## Mus musculus R3hdm4 – R3H domain-containing protein 4

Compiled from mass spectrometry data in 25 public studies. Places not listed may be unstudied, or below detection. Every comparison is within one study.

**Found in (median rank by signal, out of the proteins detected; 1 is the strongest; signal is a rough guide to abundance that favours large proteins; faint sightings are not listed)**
* mIMCD-3 cells; rank 1300 of 4700 (1 study)
* mast cells; rank 2400 of 6600 (1 study)
* NIH-3T3 cells; rank 3100 of 5700 (1 study)
* Hepa 1-6 cells; rank 2800 of 4500 (1 study)
* embryonic stem cells; rank 3500 of 6300 (2 studies, 2200 to 4900)
* soleus muscle; rank 3100 of 4800 (1 study)
* B16 cells; rank 3800 of 5600 (1 study)
* embryonic fibroblasts; rank 4300 of 6900 (3 studies, 3800 to 5900)
* CD8+ T cells; rank 4500 of 7100 (3 studies, 4400 to 4900)
* fibroblasts; rank 5100 of 7900 (1 study)

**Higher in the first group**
* LPS and IL-4 (24 h) vs naive, in CD19+ B cells sorted from lymph nodes of adult C57BL/6 mice: 8.2x (n=3)
* wild-type C. rodentium-attached cells (6 dpi) vs uninfected, in EpCAM+ colonic epithelial cells sorted from distal colon of C57BL/6 mice: 1.5x (n=3)
* CRM12 C. rodentium-attached cells (6 dpi) vs uninfected, in EpCAM+ colonic epithelial cells sorted from distal colon of C57BL/6 mice: 1.4x (n=3)
* C. rodentium-attached vs non-attached cells, wild-type infection at 6 dpi, in EpCAM+ colonic epithelial cells sorted from distal colon of C57BL/6 mice: 2.1x (n=3)
* C. rodentium-attached vs non-attached cells, CRM12 infection at 6 dpi, in EpCAM+ colonic epithelial cells sorted from distal colon of C57BL/6 mice: 1.4x (n=3)
* Ctu1 knockout vs control, both with 50 nM rapamycin, in mouse EPP2 pancreatic cancer cells with doxycycline-induced Cas9: 2.1x (n=5)
* Elp3 knockout vs control, both with 50 nM rapamycin, in mouse EPP2 pancreatic cancer cells with doxycycline-induced Cas9: 1.8x (n=5)
* 50 nM rapamycin (40 h) vs DMSO in Ctu1 knockout cells, in mouse EPP2 pancreatic cancer cells with doxycycline-induced Cas9: 1.8x (n=5)
* 6-AN/Cys@ZIF-8 (24 h) vs untreated, in mouse Hepa1-6 hepatoma cells: 1.9x (n=4)
* hepatocyte Tsc1 knockout with RagA GTP vs wild type, in livers of adult female mice after 24 h fasting: 1.5x (n=4)
* liver-specific Lonp1 knockout vs wild type, in liver of mice: 2.2x (n=3)
* IL-4 vs untreated, in cultured primary mouse mast cells: 1.5x (n=4)

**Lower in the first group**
* Slc6a6 (TauT) knockout vs wild type, in Lin-negative leukemia stem cells sorted from spleens of leukemic mice: 1.7x (n=5)
* IgE and IL-33 vs untreated, in cultured primary mouse mast cells: 1.6x (n=4)
* low arginine vs normal arginine medium, both with DMSO, in mouse MBEC4 brain microvascular endothelial cells: 2.5x (n=3)
* low arginine vs normal arginine medium, both with GCN2iB, in mouse MBEC4 brain microvascular endothelial cells: 3.6x (n=3)
* GCN2iB vs DMSO, in normal arginine medium, in mouse MBEC4 brain microvascular endothelial cells: 1.8x (n=3)
* GCN2iB vs DMSO, in low arginine medium, in mouse MBEC4 brain microvascular endothelial cells: 2.5x (n=3)
* postnatal day 5 vs day 2, in oocytes isolated from mouse ovaries: 2.8x (n=6)

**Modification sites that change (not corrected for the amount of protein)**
* S7 phosphorylation (Q4VBF2): HBSS starvation (1 h) vs fed DMEM, in ULK1-re-expressing cells, in ULK1/ULK2 double knockout mouse embryonic fibroblasts: 1.5x higher (n=5)
* S7 phosphorylation (Q4VBF2): human ULK1 re-expression vs vector control, both starved in HBSS, in ULK1/ULK2 double knockout mouse embryonic fibroblasts: 4.2x higher (n=5)